# Proteome of the medial amygdala in group-housed adult male rats (1 to 300 of 4514)

The medial amygdala is a small forebrain nucleus that processes social cues such as odours and is needed for rats to remember individuals they have met. This tissue was dissected from adult male rats kept in groups, the normal housing condition that served as the reference for animals later isolated for a week. Whole-tissue lysates were digested and measured by label-free mass spectrometry.

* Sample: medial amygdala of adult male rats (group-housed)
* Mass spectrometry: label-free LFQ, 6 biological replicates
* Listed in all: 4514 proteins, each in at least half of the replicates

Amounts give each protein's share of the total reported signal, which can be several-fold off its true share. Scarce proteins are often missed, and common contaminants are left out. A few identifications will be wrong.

rank	symbol	protein	abundance (%)
1	Tubb4b	Tubulin beta-4B chain	3.8
2	Tuba1a/Tuba3a	Tubulin alpha-1A chain	3.2
3	Actg1	Actin, cytoplasmic 2	3
4	Dpysl2	Dihydropyrimidinase-related protein 2	1.4
5	Atp5f1b	ATP synthase F(1) complex catalytic subunit beta, mitochondrial	1.3
6	Atp5f1a	ATP synthase F(1) complex subunit alpha, mitochondrial	1.3
7	Sptan1	Spectrin alpha chain, non-erythrocytic 1	1.3
8	Map2	Microtubule-associated protein	1.1
9	Atp1a3	Sodium/potassium-transporting ATPase subunit alpha-3	1
10	Cltc	Clathrin heavy chain 1	1
11	Pkm	Pyruvate kinase PKM	0.92
12	Gapdh	Glyceraldehyde-3-phosphate dehydrogenase	0.86
13	Mdh2	Malate dehydrogenase, mitochondrial	0.83
14	Tubb2a	Tubulin beta-2A chain	0.81
15	Sptbn1	Spectrin beta chain	0.75
16	Slc25a4	ADP/ATP translocase 1	0.74
17	Stxbp1	Syntaxin-binding protein 1	0.71
18	Hspa8	Heat shock cognate 71 kDa protein	0.67
19	Gnao1	Guanine nucleotide-binding protein G(o) subunit alpha	0.66
20	Tuba1b	Tubulin alpha-1B chain	0.63
21	Pgk1	Phosphoglycerate kinase 1	0.59
22	Ywhae	14-3-3 protein epsilon	0.59
23	Hk1	Hexokinase-1	0.57
24	Ckb	Creatine kinase B-type	0.53
25	Aldoa	Fructose-bisphosphate aldolase A	0.53
26	Atp1b1	Sodium/potassium-transporting ATPase subunit beta-1	0.52
27	Syn2	Synapsin-2	0.49
28	Syn1	Synapsin-1	0.48
29	Got2	Aspartate aminotransferase, mitochondrial	0.48
30	Aco2	Aconitate hydratase, mitochondrial	0.48
31	Hsp90ab1	Heat shock protein HSP 90-beta	0.48
32	Camk2a	Calcium/calmodulin-dependent protein kinase type II subunit alpha	0.48
33	Ppia	Peptidyl-prolyl cis-trans isomerase A	0.47
34	Dnm1	Dynamin-1	0.47
35	Nsf	Vesicle-fusing ATPase	0.46
36	Mbp	Myelin basic protein	0.45
37	Gdi1	Rab GDP dissociation inhibitor alpha	0.45
38	Plp1	Myelin proteolipid protein	0.44
39	Glud1	Glutamate dehydrogenase 1, mitochondrial	0.44
40	Eef1a1	Elongation factor 1-alpha 1	0.44
41	Eno1	Alpha-enolase	0.43
42	Tubb3	Tubulin beta-3 chain	0.43
43	Hspd1	60 kDa heat shock protein, mitochondrial	0.43
44	Gnb1	Guanine nucleotide-binding protein G(I)/G(S)/G(T) subunit beta-1	0.42
45	Gpi	Glucose-6-phosphate isomerase	0.42
46	Slc1a2	Excitatory amino acid transporter 2	0.42
47	Eno2	Gamma-enolase	0.42
48	H2bc1	Histone H2B type 1	0.41
49	Tpi1	Triosephosphate isomerase	0.4
50	Atp6v1a	V-type proton ATPase catalytic subunit A	0.4
51	Ncam1	Neural cell adhesion molecule 1	0.38
52	Ldha	L-lactate dehydrogenase A chain	0.37
53	Map1b	Microtubule-associated protein 1B	0.36
54	Pebp1	Phosphatidylethanolamine-binding protein 1	0.36
55	Crmp1	Dihydropyrimidinase-related protein 1	0.35
56	Map1a	Microtubule-associated protein 1A	0.34
57	Dync1h1	Cytoplasmic dynein 1 heavy chain 1	0.33
58	Vdac1	Non-selective voltage-gated ion channel VDAC1	0.33
59	Got1	Aspartate aminotransferase, cytoplasmic	0.31
60	Slc1a3	Excitatory amino acid transporter 1	0.3
61	Atp1a2	Sodium/potassium-transporting ATPase subunit alpha-2	0.28
62	H4c2	Histone H4	0.28
63	Cfl1	Cofilin-1	0.27
64	Gfap	Glial fibrillary acidic protein	0.27
65	Ap2b1	AP-2 complex subunit beta	0.27
66	Syt1	Synaptotagmin-1	0.27
67	Calm3/Calm2/Calm1	Calmodulin-3	0.26
68	Aldoc	Fructose-bisphosphate aldolase C	0.26
69	Atp6v1b2	V-type proton ATPase subunit B, brain isoform	0.26
70	Ywhaz	14-3-3 protein zeta/delta	0.26
71	Ank2	Ankyrin 2	0.26
72	Dpysl5	Dihydropyrimidinase-related protein 5	0.25
73	Abat	4-aminobutyrate aminotransferase, mitochondrial	0.24
74	Ldhb	L-lactate dehydrogenase B chain	0.24
75	Gda	Guanine deaminase	0.24
76	Arf3/Arf1	ADP-ribosylation factor 3	0.23
77	Pgam1	Phosphoglycerate mutase 1	0.23
78	H2ac18	Histone H2A type 2-A	0.23
79	Mdh1	Malate dehydrogenase, cytoplasmic	0.23
80	Nme1	Nucleoside diphosphate kinase A	0.23
81	Ap2a2	AP-2 complex subunit alpha-2	0.22
82	Cnp	2',3'-cyclic-nucleotide 3'-phosphodiesterase	0.22
83	Atp6v0a1	V-type proton ATPase 116 kDa subunit a 1	0.22
84	Tubb5	Tubulin beta-5 chain	0.21
85	Tuba4a	Tubulin alpha-4A chain	0.21
86	Hsp90aa1	Heat shock protein HSP 90-alpha	0.21
87	Ckmt1	Creatine kinase U-type, mitochondrial	0.21
88	Cntn1	Contactin-1	0.21
89	Sod1	Superoxide dismutase [Cu-Zn]	0.2
90	Map6	Microtubule-associated protein 6	0.2
91	Sptbn2	Spectrin beta chain, non-erythrocytic 2	0.19
92	Pygb	Alpha-1,4 glucan phosphorylase	0.19
93	Pfkm	ATP-dependent 6-phosphofructokinase, muscle type	0.19
94	Stx1b	Syntaxin-1B	0.19
95	Uqcrc1	Cytochrome b-c1 complex subunit 1, mitochondrial	0.19
96	Idh3a	Isocitrate dehydrogenase [NAD] subunit alpha, mitochondrial	0.18
97	Gstm7	Glutathione S-transferase Mu 7	0.17
98	Rtn1	Reticulon-1	0.17
99	Thy1	Thy-1 membrane glycoprotein	0.17
100	Atp1a1	Sodium/potassium-transporting ATPase subunit alpha-1	0.17
101	Plec	Plectin	0.17
102	Pgm3	Phosphoacetylglucosamine mutase	0.16
103	Uba1	Ubiquitin-like modifier-activating enzyme 1	0.16
104	Vcp	Transitional endoplasmic reticulum ATPase	0.16
105	Atp2b4	Plasma membrane calcium-transporting ATPase 4	0.16
106	Syp	Synaptophysin	0.16
107	Cs	Citrate synthase, mitochondrial	0.15
108	Mapt	Microtubule-associated protein tau	0.15
109	Uchl1	Ubiquitin carboxyl-terminal hydrolase isozyme L1	0.15
110	Alb	Albumin	0.15
111	Snca	Alpha-synuclein	0.15
112	Snap25	Synaptosomal-associated protein 25	0.15
113	Pfkp	ATP-dependent 6-phosphofructokinase, platelet type	0.15
114	Tnr	Tenascin-R	0.15
115	Rab3a	Ras-related protein Rab-3A	0.15
116	Calr	Calreticulin	0.15
117	Slc25a5	ADP/ATP translocase 2	0.14
118	Ppp3ca	Protein phosphatase 3 catalytic subunit alpha	0.14
119	Prdx6	Peroxiredoxin-6	0.14
120	Mapk1	Mitogen-activated protein kinase 1	0.14
121	Hspe1	10 kDa heat shock protein, mitochondrial	0.14
122	Dpysl3	Dihydropyrimidinase-related protein 3	0.14
123	Ndrg2	Protein NDRG2	0.14
124	Synj1	Synaptojanin-1	0.14
125	Ndufs1	NADH-ubiquinone oxidoreductase 75 kDa subunit, mitochondrial	0.14
126	Sucla2	Succinyl-CoA ligase subunit beta	0.14
127	Sncb	Beta-synuclein	0.13
128	Pdha1	Pyruvate dehydrogenase E1 component subunit alpha, somatic form, mitochondrial	0.13
129	Myh10	Myosin-10	0.13
130	Ina	Alpha-internexin	0.13
131	Vdac3	Non-selective voltage-gated ion channel VDAC3	0.13
132	Gpm6a	Neuronal membrane glycoprotein M6-a	0.13
133	Cox4i1	Cytochrome c oxidase subunit 4 isoform 1, mitochondrial	0.13
134	Camk2b	Calcium/calmodulin-dependent protein kinase type II subunit beta	0.12
135	Gnai2	Guanine nucleotide-binding protein G(i) subunit alpha-2	0.12
136	Bsn	Protein bassoon	0.12
137	Slc25a3	Solute carrier family 25 member 3	0.12
138	Atp5pb	ATP synthase peripheral stalk subunit b, mitochondrial	0.12
139	Crym	Ketimine reductase mu-crystallin	0.12
140	Wdr1	WD repeat-containing protein 1	0.12
141	Hint1	Adenosine 5'-monophosphoramidase HINT1	0.12
142	Rac1	Ras-related C3 botulinum toxin substrate 1	0.12
143	Septin11	Septin-11	0.12
144	Sh3gl2	Endophilin-A1	0.12
145	Atp5f1c	ATP synthase F(1) complex subunit gamma, mitochondrial	0.12
146	Vdac2	Non-selective voltage-gated ion channel VDAC2	0.12
147	Vsnl1	Visinin-like protein 1	0.11
148	Slc12a5	Solute carrier family 12 member 5	0.11
149	Slc25a12	Electrogenic aspartate/glutamate antiporter SLC25A12, mitochondrial	0.11
150	Ppp2r1a	Protein phosphatase 2 scaffold subunit A alpha	0.11
151	Arhgdia	Rho GDP-dissociation inhibitor 1	0.11
152	Npepps	Aminopeptidase	0.11
153	Uqcrc2	Cytochrome b-c1 complex subunit 2, mitochondrial	0.11
154	Ywhag	14-3-3 protein gamma	0.11
155	Tkt	Transketolase	0.11
156	Cand1	Cullin-associated NEDD8-dissociated protein 1	0.11
157	Ap2m1	AP-2 complex subunit mu	0.11
158	Ncdn	Neurochondrin	0.11
159	Eef2	Elongation factor 2	0.11
160	Pdia3	Protein disulfide-isomerase A3	0.11
161	Gnb2	Guanine nucleotide-binding protein G(I)/G(S)/G(T) subunit beta-2	0.11
162	Immt	MICOS complex subunit Mic60	0.1
163	Ogdh	2-oxoglutarate dehydrogenase complex component E1	0.1
164	Dmxl2	Dmx-like 2	0.1
165	Epb41l1	Band 4.1-like protein 1	0.1
166	Sdha	Succinate dehydrogenase [ubiquinone] flavoprotein subunit, mitochondrial	0.1
167	Gdi2	Rab GDP dissociation inhibitor beta	0.1
168	Rab6b	Ras-related protein Rab-6B	0.1
169	Atp2a2	Sarcoplasmic/endoplasmic reticulum calcium ATPase 2	0.1
170	Hspa5	Endoplasmic reticulum chaperone BiP	0.1
171	Amph	Amphiphysin	0.099
172	Map2k1	Dual specificity mitogen-activated protein kinase kinase 1	0.098
173	Hspa4	Heat shock 70 kDa protein 4	0.098
174	Hspa9	Stress-70 protein, mitochondrial	0.097
175	Hnrnpk	Heterogeneous nuclear ribonucleoprotein K	0.097
176	Epb41l3	Erythrocyte membrane protein band 4.1-like 3	0.097
177	Basp1	Brain acid soluble protein 1	0.097
178	Pdhb	Pyruvate dehydrogenase E1 component subunit beta, mitochondrial	0.097
179	Fkbp1a	Peptidyl-prolyl cis-trans isomerase FKBP1A	0.097
180	Hspa12a	Heat shock 70 kDa protein 12A	0.096
181	Dlat	Dihydrolipoyllysine-residue acetyltransferase component of pyruvate dehydrogenase complex, mitochondrial	0.096
182	Cap1	Adenylyl cyclase-associated protein 1	0.096
183	Rps27a/Uba52/Ubb/…	Ubiquitin-ribosomal protein eS31 fusion protein	0.096
184	Camkv	CaM kinase-like vesicle-associated protein	0.094
185	Nptn	Neuroplastin	0.094
186	Ap2a1	AP-2 complex subunit alpha	0.094
187	Ywhah	14-3-3 protein eta	0.094
188	Septin7	Septin-7	0.093
189	Dnm1l	Dynamin-1-like protein	0.093
190	Tubb4a		0.093
191	Myo5a	Unconventional myosin-Va	0.092
192	Nefm	Neurofilament medium polypeptide	0.092
193	Hnrnpa2b1	Heterogeneous nuclear ribonucleoproteins A2/B1	0.091
194	Idh3B	Isocitrate dehydrogenase [NAD] subunit beta, mitochondrial	0.091
195	Rab2a	Ras-related protein Rab-2A	0.09
196	Fasn	Fatty acid synthase	0.09
197	Atp6v1e1	V-type proton ATPase subunit E 1	0.09
198	Park7	Parkinson disease protein 7 homolog	0.089
199	Nfasc	Neurofascin	0.089
200	Prdx1	Peroxiredoxin-1	0.089
201	Pacsin1	Protein kinase C and casein kinase substrate in neurons protein 1	0.088
202	Dpysl4	Dihydropyrimidinase-related protein 4	0.086
203	Tppp	Tubulin polymerization-promoting protein	0.086
204	Impact	Protein IMPACT	0.086
205	Stip1	Stress-induced-phosphoprotein 1	0.086
206	Add1	Alpha-adducin	0.086
207	Cct8	T-complex protein 1 subunit theta	0.085
208	Ptprz1	Protein-tyrosine-phosphatase	0.084
209	Dld	Dihydrolipoyl dehydrogenase, mitochondrial	0.083
210	Add2	Beta-adducin	0.082
211	Ahcyl2	Adenosylhomocysteinase	0.082
212	Snap91	Clathrin coat assembly protein AP180	0.082
213	Ndufv1	NADH dehydrogenase [ubiquinone] flavoprotein 1, mitochondrial	0.082
214	Atp6v1h	V-type proton ATPase subunit H	0.082
215	Fscn1	Fascin	0.081
216	H1-4	Histone H1.4	0.081
217	Actn4	Alpha-actinin-4	0.081
218	Atp2b2	Plasma membrane calcium-transporting ATPase 2	0.08
219	Dpp6	A-type potassium channel modulatory protein DPP6	0.08
220	Atp6v0c	V-type proton ATPase 16 kDa proteolipid subunit c	0.08
221	Canx	Calnexin	0.08
222	Rtn4	Reticulon-4	0.08
223	Prdx5	Peroxiredoxin-5, mitochondrial	0.079
224	Cacna2d1	Voltage-dependent calcium channel subunit alpha-2/delta-1	0.079
225	Syngap1	Ras/Rap GTPase-activating protein SynGAP	0.079
226	Cct3	T-complex protein 1 subunit gamma	0.078
227	Napb	Beta-soluble NSF attachment protein	0.078
228	Tufm	Elongation factor Tu, mitochondrial	0.078
229	Septin5	Septin	0.077
230	H3-3b	Histone H3.3	0.077
231	Atp6v1c1	V-type proton ATPase subunit C 1	0.077
232	Slc4a4	Anion exchange protein	0.077
233	Ahcyl1	S-adenosylhomocysteine hydrolase-like protein 1	0.075
234	Glul	Glutamine synthetase	0.075
235	Hsp90b1	Endoplasmin	0.074
236	Atp8a1	Phospholipid-transporting ATPase	0.073
237	Hnrnpa3	Heterogeneous nuclear ribonucleoprotein A3	0.073
238	Stx1a	Syntaxin-1A	0.073
239	Ak1	Adenylate kinase isoenzyme 1	0.071
240	Nefl	Neurofilament light polypeptide	0.071
241	Sv2a	Synaptic vesicle glycoprotein 2A	0.07
242	Wdr7	WD repeat-containing protein 7	0.069
243	Asrgl1	Isoaspartyl peptidase/L-asparaginase	0.068
244	Atp5po	ATP synthase peripheral stalk subunit OSCP, mitochondrial	0.068
245	Atp5pd	ATP synthase peripheral stalk subunit d, mitochondrial	0.068
246	Actn1	Alpha-actinin-1	0.068
247	Hsph1	Heat shock protein 105 kDa	0.068
248	Phb2	Prohibitin-2	0.067
249	Cycs	Cytochrome c, somatic	0.067
250	Cct6a	T-complex protein 1 subunit zeta	0.066
251	Calb2	Calretinin	0.066
252	Cct7	T-complex protein 1 subunit eta	0.066
253	Ddt	D-dopachrome decarboxylase	0.066
254	Dbn1	Drebrin	0.065
255	Dclk1	Doublecortin-like kinase 1	0.064
256	Cct5	T-complex protein 1 subunit epsilon	0.064
257	Cadps	Calcium-dependent secretion activator 1	0.063
258	Sirpa	Tyrosine-protein phosphatase non-receptor type substrate 1	0.063
259	Prkar2b	cAMP-dependent protein kinase type II-beta regulatory subunit	0.063
260	Aak1	AP2-associated protein kinase 1	0.063
261	Pgm1	Phosphoglucomutase-1	0.063
262	Rhoa	Transforming protein RhoA	0.062
263	Ppp2ca	Serine/threonine-protein phosphatase 2A catalytic subunit alpha isoform	0.062
264	Plcb1	1-phosphatidylinositol 4,5-bisphosphate phosphodiesterase beta-1	0.062
265	Bcan	Brevican core protein	0.061
266	Eif4a2	Eukaryotic initiation factor 4A-II	0.061
267	Dst	Dystonin	0.061
268	Ran/Rasl2-9	GTP-binding nuclear protein Ran	0.061
269	Vat1l	Vesicle amine transport 1-like	0.061
270	Phgdh	D-3-phosphoglycerate dehydrogenase	0.061
271	Capza2	F-actin-capping protein subunit alpha-2	0.061
272	Tomm70	Mitochondrial import receptor subunit TOM70	0.061
273	Nos1	Nitric oxide synthase 1	0.061
274	Mt-co2	Cytochrome c oxidase subunit 2	0.06
275	Prkcg	Protein kinase C gamma type	0.06
276	Macf1	Actin cross-linking family 7	0.06
277	Eef1g	Elongation factor 1-gamma	0.06
278	Actr3	Actin-related protein 3	0.06
279	Pafah1b1	Platelet-activating factor acetylhydrolase IB subunit alpha	0.059
280	Marcks	Myristoylated alanine-rich C-kinase substrate	0.059
281	Bin1	Myc box-dependent-interacting protein 1	0.059
282	Ly6h	Lymphocyte antigen 6H	0.059
283	Tcp1	T-complex protein 1 subunit alpha	0.059
284	Slc6a11	Sodium- and chloride-dependent GABA transporter 3	0.058
285	Cyfip2	Cytoplasmic FMR1-interacting protein	0.058
286	Ncam2	Neural cell adhesion molecule 2	0.058
287	Lsamp	Limbic system-associated membrane protein	0.058
288	Dlg2	Disks large homolog 2	0.058
289	Arpc2	Actin-related protein 2/3 complex subunit 2	0.058
290	C1qbp	Complement component 1 Q subcomponent-binding protein, mitochondrial	0.057
291	Slc25a11	Mitochondrial 2-oxoglutarate/malate carrier protein	0.057
292	Pdxk	Pyridoxal kinase	0.057
293	Pfn2	Profilin-2	0.057
294	Rab10	small monomeric GTPase	0.057
295	Cyc1	Cytochrome c-1	0.057
296	Dctn1	Dynactin subunit 1	0.056
297	Nckap1	Nck-associated protein 1	0.056
298	Hpcal1	Hippocalcin-like protein 1	0.056
299	Pde2a	cGMP-dependent 3',5'-cyclic phosphodiesterase	0.056
300	Atp6v0d1	V-type proton ATPase subunit	0.055

Cytoskeletal proteins (tubulins, actin, spectrins, Map2), mitochondrial ATP synthase subunits and synaptic machinery such as synapsins, syntaxin-binding protein 1, dynamin-1 and the neuronal Na/K-ATPase alpha-3 subunit rank highest, as expected for neural tissue. Myelin basic protein and proteolipid protein reflect the white matter within the dissection.